Homo sapiens DNPH1, 5-hydroxymethyl-dUMP N-hydrolase (entries 1 to 271 of 815)

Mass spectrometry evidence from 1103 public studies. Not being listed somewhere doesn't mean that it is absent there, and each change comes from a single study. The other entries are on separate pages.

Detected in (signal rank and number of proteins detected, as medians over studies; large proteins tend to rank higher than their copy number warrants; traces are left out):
* QBI-293 cells [rank 220 of 7000 (1 study)]
* VL-17A cells [rank 340 of 6100 (1 study)]
* imBMEP-A cells [rank 270 of 3500 (1 study)]
* bone marrow plasma cells [rank 380 of 3900 (1 study)]
* type 2 skeletal muscle fibers [rank 280 of 1900 (1 study)]
* prostate tumor orthograft (Homo sapiens with Mus musculus) [rank 360 of 3000 (1 study)]
* MDA-MB-415 cells [rank 420 of 4000 (1 study)]
* prostate cancer organoids [rank 560 of 7100 (1 study)]
* OVSAHO cells [rank 480 of 5000 (1 study)]
* JeKo-1 cells [rank 520 of 5500 (1 study)]
* prostate cancer cells [rank 700 of 9600 (1 study)]
* SK-MEL-147 cells [rank 640 of 8000 (1 study)]
* OPM-2 cells [rank 710 of 8100 (1 study)]
* gastric tumor tissue immune cells [rank 350 of 1600 (1 study)]
* H460 cells [rank 710 of 6500 (1 study)]
* A431 cells [rank 700 of 6200 (4 studies, 370 to 2100)]
* RPMI-8226 cells [rank 640 of 4900 (3 studies, 620 to 2000)]
* skin organoid epidermis [rank 790 of 7100 (1 study)]
* primary hepatocytes [rank 670 of 4900 (3 studies, 670 to 1100)]
* NCI-H2030 cells [rank 720 of 5600 (2 studies, 570 to 880)]
* exocrine pancreas [rank 740 of 5800 (2 studies, 630 to 850)]
* MM.1S cells [rank 730 of 5600 (8 studies, middle half 510 to 1400)]
* intervertebral disc [rank 380 of 1400 (1 study)]
* LP-1 cells [rank 920 of 8100 (1 study)]
* type 1 skeletal muscle fibers [rank 450 of 1900 (1 study)]
* telencephalic organoids [rank 810 of 5900 (1 study)]
* Huh7 xenograft tumor (Homo sapiens with Mus musculus) [rank 700 of 4400 (1 study)]
* pancreatic cancer cell lines [rank 630 of 3500 (1 study)]
* SW1463 cells [rank 990 of 8600 (1 study)]
* BLM cells [rank 940 of 7700 (1 study)]
* LS180 cells [rank 1100 of 11000 (1 study)]
* CaOV3 cells [rank 770 of 5000 (1 study)]
* blood [rank 510 of 2200 (2 studies, 510 to 520)]
* meningioma [rank 520 of 2100 (1 study)]
* upper respiratory tract swabs (Homo sapiens with Severe acute respiratory syndrome coronavirus 2) [rank 390 of 1200 (1 study)]
* OE19 cells [rank 640 of 3200 (1 study)]
* intestinal organoid monolayers (Homo sapiens with microbial community) [rank 910 of 6300 (1 study)]
* HepaRG cells [rank 540 of 2200 (3 studies, 510 to 1000)]
* A549-ACE2 cells (Homo sapiens with Severe acute respiratory syndrome-related coronavirus) [rank 890 of 5700 (1 study)]
* rectal cancer [rank 740 of 4000 (1 study)]
* kidney cortex [rank 820 of 4600 (2 studies, 780 to 850)]
* MCF7-TR cells [rank 670 of 3100 (1 study)]
* air-liquid interface bronchial epithelial cultures (Homo sapiens with Rhinovirus C) [rank 530 of 1900 (1 study)]
* A2780 cells [rank 950 of 6100 (4 studies, 540 to 2400)]
* brain organoids (Homo sapiens with Oropouche virus) [rank 890 of 5200 (1 study)]
* tubulointerstitium [rank 440 of 1300 (1 study)]
* induced regulatory T cells [rank 730 of 3500 (1 study)]
* liver metastasis [rank 1000 of 7000 (1 study)]
* gastric tumor stroma [rank 500 of 1500 (1 study)]
* CA1 region of hippocampus [rank 920 of 5300 (1 study)]
* colorectal adenoma [rank 920 of 5200 (2 studies, 770 to 1100)]
* kidney organoids [rank 790 of 3800 (2 studies, 670 to 920)]
* red blood cells [rank 350 of 760 (5 studies, 220 to 640)]
* HCC1937 cells [rank 820 of 4100 (1 study)]
* choroid plexus organoids [rank 1000 of 6300 (1 study)]
* hepatocytes [rank 800 of 3800 (6 studies, 380 to 1300)]
* intervertebral disc (Homo sapiens with Mycobacterium tuberculosis) [rank 480 of 1400 (1 study)]
* HEK293 Flp-In cells [rank 1200 of 8400 (1 study)]
* THP-1 cells (Homo sapiens with Semliki Forest virus) [rank 920 of 4900 (1 study)]
* melanoma [rank 1100 of 7300 (3 studies, 840 to 2500)]
* entorhinal cortex [rank 920 of 4800 (1 study)]
* nasal epithelium ALI culture (Homo sapiens with Severe acute respiratory syndrome coronavirus 2) [rank 870 of 4300 (1 study)]
* pancreas [rank 900 of 4500 (5 studies, 660 to 2700)]
* iPSC-derived macrophages [rank 900 of 4500 (4 studies, 800 to 1600)]
* bronchoalveolar lavage fluid [rank 600 of 2000 (3 studies, 480 to 3100)]
* microglia [rank 1100 of 7200 (1 study)]
* HL-60 cells [rank 910 of 4500 (4 studies, 780 to 2100)]
* colon goblet cells [rank 1100 of 6800 (1 study)]
* hematopoietic stem cells [rank 790 of 3500 (1 study)]
* hepatic progenitor cells [rank 780 of 3400 (1 study)]
* MCF10A cells [rank 930 of 4700 (8 studies, middle half 910 to 1500)]
* HEK293 cells [rank 1000 of 5700 (48 studies, middle half 760 to 1700)]
* HEK293T cells [rank 1000 of 5300 (42 studies, middle half 680 to 1800)]
* endothelial colony forming cells [rank 1200 of 8300 (1 study)]
* A549-ACE2 cells [rank 1000 of 5700 (3 studies, 1000 to 2900)]
* THP-1 macrophages [rank 970 of 4800 (9 studies, middle half 840 to 1100)]
* bone marrow [rank 880 of 3800 (2 studies, 450 to 1300)]
* H1299 cells [rank 1200 of 7300 (3 studies, 1000 to 3300)]
* kidney tubules [rank 1000 of 5000 (1 study)]
* monocyte-derived macrophages [rank 1100 of 5700 (7 studies, 660 to 2300)]
* kidney tubulointerstitium [rank 1200 of 6800 (1 study)]
* MCF-7 cells [rank 980 of 4600 (30 studies, middle half 680 to 1600)]
* A549-ACE2 cells (Homo sapiens with Severe acute respiratory syndrome coronavirus 2) [rank 1100 of 5700 (3 studies, 830 to 2900)]
* nasal epithelium ALI culture [rank 970 of 4300 (1 study)]
* ME-1 cells [rank 1100 of 5800 (1 study)]
* OCI-AML2 cells [rank 1100 of 5200 (2 studies, 920 to 1200)]
* intestinal epithelial cell monolayers [rank 1100 of 5500 (1 study)]
* cultured cancer cells [rank 1400 of 8300 (1 study)]
* pancreatic tumor [rank 1300 of 7600 (3 studies, 1100 to 2500)]
* SW48 cells [rank 880 of 3400 (1 study)]
* dermal interstitial fluid [rank 540 of 1300 (1 study)]
* H1792 cells [rank 810 of 2900 (1 study)]
* soleus muscle [rank 900 of 3600 (1 study)]
* mature monocyte-derived dendritic cells [rank 940 of 3800 (1 study)]
* kidney [rank 730 of 2300 (8 studies, middle half 500 to 1100)]
* mature monocyte-derived dendritic cells (Homo sapiens with human herpesvirus 1) [rank 940 of 3800 (1 study)]
* urinary bladder [rank 1000 of 4600 (1 study)]
* hepatocyte-like cells [rank 880 of 3300 (1 study)]
* 22Rv1 cells [rank 1100 of 5100 (9 studies, middle half 530 to 1200)]
* neural retina [rank 440 of 810 (1 study)]
* K562 cells [rank 1200 of 5900 (20 studies, middle half 610 to 2000)]
* Ramos cells [rank 1000 of 4500 (5 studies, 740 to 1800)]
* colorectal cancer organoids [rank 1200 of 6200 (3 studies, 760 to 2200)]
* NCI-H1975 cells [rank 1200 of 5500 (2 studies, 650 to 1700)]
* bile [rank 710 of 2000 (2 studies, 580 to 830)]
* enteroids [rank 1200 of 6300 (1 study)]
* mature monocyte-derived dendritic cells (Homo sapiens with human herpesvirus 2) [rank 970 of 3800 (1 study)]
* LNCaP cells [rank 1200 of 6000 (7 studies, 880 to 2500)]
* macrophages [rank 980 of 3900 (1 study)]
* BT12 cells [rank 770 of 2400 (1 study)]
* liver [rank 1100 of 4700 (19 studies, middle half 890 to 1300)]
* CHLA-266 cells [rank 840 of 2700 (1 study)]
* OCI-AML3 cells [rank 1100 of 4300 (3 studies, 750 to 1500)]
* SK-BR-3 cells [rank 1100 of 4500 (2 studies, 590 to 1600)]
* MelJuSo cells [rank 1300 of 6700 (1 study)]
* HMEC-1 cells [rank 930 of 3300 (1 study)]
* RCC4 cells [rank 1300 of 6300 (1 study)]
* DU145 cells [rank 1300 of 6200 (2 studies, 800 to 1800)]
* THP-1 cells [rank 1100 of 4400 (17 studies, middle half 910 to 1500)]
* Huh1 cells [rank 1200 of 5900 (2 studies, 620 to 1900)]
* duodenum [rank 600 of 1300 (2 studies, 590 to 600)]
* SK-HEP-1 cells [rank 990 of 3600 (1 study)]
* hepatocyte spheroids [rank 930 of 3200 (3 studies, 800 to 1200)]
* chronic lymphocytic leukemia cells [rank 990 of 3600 (2 studies, 780 to 1200)]
* NLF cells [rank 980 of 3600 (1 study)]
* lung adenocarcinoma cells [rank 1400 of 7100 (2 studies, 1300 to 1500)]
* skull bone marrow [rank 1100 of 4300 (1 study)]
* MV4-11 cells [rank 1300 of 6300 (6 studies, 1100 to 1800)]
* monocyte-derived mature dendritic cells (Homo sapiens with Human alphaherpesvirus 1) [rank 1000 of 3900 (1 study)]
* subcutaneous adipose tissue [rank 1000 of 3600 (2 studies, 900 to 1100)]
* oral squamous cell carcinoma [rank 1100 of 4600 (1 study)]
* THP-1 cells (Homo sapiens with Mycobacterium marinum) [rank 930 of 3100 (1 study)]
* monocyte-derived mature dendritic cells (Homo sapiens with Human alphaherpesvirus 2) [rank 1000 of 3900 (1 study)]
* tumor-associated macrophages [rank 1100 of 4700 (2 studies, 640 to 1600)]
* circulating osteoprogenitor cells [rank 900 of 2900 (1 study)]
* HMy2.C1R cells [rank 1500 of 7700 (1 study)]
* epidermis of skin equivalent [rank 1000 of 3700 (1 study)]
* right ventricle myocardium [rank 860 of 2600 (1 study)]
* monocyte-derived mature dendritic cells [rank 1100 of 3900 (1 study)]
* stratum corneum [rank 1000 of 3500 (1 study)]
* kidney endothelial cells [rank 1600 of 8500 (1 study)]
* AMO-1 cells [rank 1100 of 3900 (2 studies, 1000 to 1100)]
* OVCAR-3 cells [rank 1300 of 6000 (2 studies, 1000 to 1600)]
* intestine [rank 830 of 2400 (2 studies, 720 to 940)]
* A431/CCKBR cells [rank 1000 of 3500 (1 study)]
* HEK293A cells [rank 1100 of 4400 (1 study)]
* LM3 cells [rank 1300 of 5300 (1 study)]
* dentate gyrus [rank 1200 of 4900 (1 study)]
* endometrium [rank 1100 of 4000 (1 study)]
* tonsil [rank 1200 of 5000 (1 study)]
* NCI-H292 cells [rank 780 of 2000 (1 study)]
* Huh-7 Lunet cells [rank 910 of 2700 (1 study)]
* interventricular septum [rank 1300 of 5400 (1 study)]
* MD55A3 cells [rank 1500 of 7700 (1 study)]
* articular chondrocytes [rank 1500 of 7200 (1 study)]
* iPSC-derived midbrain dopaminergic neurons [rank 1400 of 6800 (2 studies, 470 to 2400)]
* mobilized peripheral blood CD34+ cells [rank 1600 of 8300 (1 study)]
* thyroid gland [rank 940 of 2800 (2 studies, 920 to 960)]
* MUTZ-3 cells [rank 1100 of 4200 (1 study)]
* AML cells [rank 1400 of 6000 (3 studies, 410 to 3100)]
* EGI-1 cells [rank 1400 of 5800 (1 study)]
* OMM2.5 cells [rank 1000 of 3400 (1 study)]
* brain endothelial cells [rank 1700 of 8500 (1 study)]
* liver endothelial cells [rank 1700 of 8400 (1 study)]
* T47D cells [rank 1100 of 3800 (7 studies, 820 to 2700)]
* DLD-1 cells [rank 1200 of 4200 (8 studies, middle half 1000 to 1300)]
* Jurkat cells [rank 1400 of 6300 (16 studies, middle half 1000 to 1900)]
* KURAMOCHI cells [rank 1300 of 5100 (1 study)]
* bone marrow mesenchymal progenitor cells [rank 1100 of 3500 (1 study)]
* Expi293F cells [rank 1100 of 3400 (1 study)]
* bile duct [rank 1200 of 4600 (1 study)]
* NBL-S cells [rank 1100 of 3900 (1 study)]
* bone marrow reticulocytes [rank 770 of 1700 (1 study)]
* aortic endothelial cells [rank 1700 of 8600 (1 study)]
* A549 cells (Homo sapiens with Influenza B virus) [rank 1400 of 5300 (1 study)]
* NCI-H660 cells [rank 1800 of 9500 (1 study)]
* meninges [rank 920 of 2400 (1 study)]
* iPSC-derived microglia [rank 1300 of 4800 (4 studies, 660 to 3600)]
* cardiac endothelial cells [rank 1700 of 8400 (1 study)]
* colorectal tumor [rank 1100 of 3600 (4 studies, 500 to 1700)]
* HPB-ALL cells [rank 1100 of 3200 (1 study)]
* LS174T cells [rank 1300 of 4700 (2 studies, 990 to 1600)]
* epidermal keratinocytes [rank 690 of 1300 (1 study)]
* SK-MEL-2 cells [rank 1500 of 6600 (1 study)]
* blood outgrowth endothelial cells [rank 1700 of 8300 (1 study)]
* UPMM3 cells [rank 1100 of 3200 (1 study)]
* SH-SY5Y cells [rank 1600 of 7300 (14 studies, middle half 1300 to 1900)]
* OECM-1 cells [rank 1600 of 6700 (1 study)]
* LS1034 cells [rank 1700 of 7900 (1 study)]
* SK-OV-3 cells [rank 1300 of 4400 (4 studies, 890 to 1900)]
* lung endothelial cells [rank 1800 of 8500 (1 study)]
* cardiac organoids [rank 1400 of 5200 (2 studies)]
* limbal epithelial stem cells [rank 1200 of 4100 (1 study)]
* BT-20 cells [rank 1200 of 4000 (1 study)]
* reticulocytes [rank 660 of 1200 (1 study)]
* colon [rank 1300 of 4300 (8 studies, middle half 1000 to 1500)]
* IGROV1 cells [rank 1400 of 5200 (1 study)]
* H1944 cells [rank 1000 of 2700 (1 study)]
* ReN-derived astrocytes [rank 930 of 2300 (1 study)]
* olfactory bulb [rank 1000 of 2700 (1 study)]
* QH cells [rank 1200 of 3500 (1 study)]
* tear fluid [rank 1000 of 2700 (4 studies, 720 to 1700)]
* ovarian tumor [rank 1700 of 7300 (3 studies, 690 to 1900)]
* memory T cells [rank 1500 of 5500 (1 study)]
* perirhinal cortex [rank 1400 of 4900 (1 study)]
* MDA-MB-468 cells [rank 1400 of 5400 (4 studies, 1400 to 2900)]
* MEG-01 cells [rank 1700 of 7400 (1 study)]
* HK-2 cells [rank 1300 of 4600 (2 studies, 900 to 1800)]
* melanoma tumor [rank 1000 of 2700 (1 study)]
* skeletal muscle [rank 920 of 2100 (13 studies, middle half 770 to 1000)]
* H441 cells [rank 1800 of 7700 (2 studies, 1400 to 2100)]
* MM6 cells [rank 1600 of 5900 (1 study)]
* urine [rank 930 of 2100 (6 studies, 490 to 1800)]
* lung [rank 1700 of 6700 (4 studies, 1300 to 2300)]
* Merkel cell carcinoma xenograft tumor (Homo sapiens with Mus musculus) [rank 2100 of 11000 (1 study)]
* colon mucosa [rank 1200 of 3300 (3 studies, 1000 to 1500)]
* heart [rank 1100 of 2800 (3 studies, 940 to 1500)]
* medulla oblongata [rank 1100 of 2900 (1 study)]
* leukemic stem/progenitor cells [rank 1800 of 7800 (1 study)]
* synovial fibroblasts [rank 1600 of 6000 (1 study)]
* BT-474 cells [rank 1600 of 6100 (3 studies, 310 to 1900)]
* EOL-1 cells [rank 1600 of 5900 (1 study)]
* Mast97 cells [rank 1900 of 8700 (1 study)]
* RPTEC/TERT1 cells [rank 1200 of 3300 (2 studies, 1100 to 1200)]
* coronary artery [rank 610 of 880 (1 study)]
* brainstem [rank 1300 of 4000 (1 study)]
* naive T cells [rank 1500 of 5400 (1 study)]
* skeletal muscle fibers [rank 940 of 2100 (4 studies, 500 to 1100)]
* pancreatic neuroendocrine neoplasm [rank 1700 of 7000 (1 study)]
* EBC-1 cells [rank 1500 of 5000 (2 studies, 1400 to 1500)]
* seminal vesicle [rank 890 of 1800 (1 study)]
* NB1 cells [rank 1900 of 8300 (2 studies, 1300 to 2500)]
* NT2 cells [rank 1600 of 6100 (2 studies, 1200 to 2100)]
* skin fibroblasts [rank 1300 of 4000 (6 studies, 810 to 2000)]
* ocular surface [rank 830 of 1600 (1 study)]
* prostate [rank 1100 of 2500 (3 studies, 1000 to 1300)]
* glomeruli [rank 1300 of 4000 (2 studies, 1200 to 1400)]
* UPMM2 cells [rank 1100 of 3000 (1 study)]
* activated CD4+ T cells [rank 1200 of 3400 (1 study)]
* skin tumor [rank 1700 of 6500 (1 study)]
* ALL-SIL cells [rank 1200 of 3300 (1 study)]
* regulatory T cells [rank 1200 of 3100 (1 study)]
* ES-2 cells [rank 1500 of 4800 (1 study)]
* colon submucosa/wall [rank 1200 of 3000 (1 study)]
* monocyte-derived dendritic cells [rank 980 of 2100 (1 study)]
* PANC-1 and stellate cell co-culture [rank 1000 of 2200 (1 study)]
* MAST109 cells [rank 2000 of 8700 (1 study)]
* MKL-1 cells (Homo sapiens with Merkel cell polyomavirus) [rank 1300 of 3900 (1 study)]
* MOLM-13 cells [rank 1500 of 4800 (4 studies, 360 to 1800)]
* bone marrow mesenchymal stem cells [rank 1400 of 4000 (3 studies, 1200 to 3300)]
* SKM-1 cells [rank 1700 of 6000 (1 study)]
* HepAD38 cells [rank 1400 of 4400 (1 study)]
* double-positive cells [rank 1700 of 5800 (1 study)]
* cultured adipocytes [rank 1700 of 6000 (1 study)]
* lymphoma cell lines [rank 2100 of 9100 (1 study)]
* glioblastoma [rank 1800 of 6400 (3 studies, 1100 to 3000)]
* HCT116 cells [rank 1600 of 5600 (30 studies, middle half 1400 to 2300)]
* neurons [rank 1700 of 5800 (1 study)]
* adrenal gland [rank 1800 of 6300 (3 studies, 1200 to 2100)]
* PC-3 cells [rank 1800 of 6900 (7 studies, 830 to 3600)]
* germinal vesicle oocytes [rank 1700 of 6000 (1 study)]
* left ventricle myocardium [rank 1200 of 2700 (2 studies, 1000 to 1300)]
* 2-cell embryo [rank 1700 of 6100 (1 study)]
* TT cells [rank 2000 of 8100 (1 study)]
* AsPC-1 cells [rank 1400 of 4000 (3 studies, 1100 to 3000)]
* CD34+ bone marrow cells [rank 1400 of 4100 (1 study)]
* SW620 cells [rank 1600 of 5000 (4 studies, 1300 to 2000)]
* ACH-3P cells [rank 1100 of 2600 (1 study)]
* H1688 cells [rank 1000 of 2200 (1 study)]
* Flp-In 293 cells [rank 2000 of 7700 (1 study)]
* adrenal medulla [rank 1100 of 2400 (1 study)]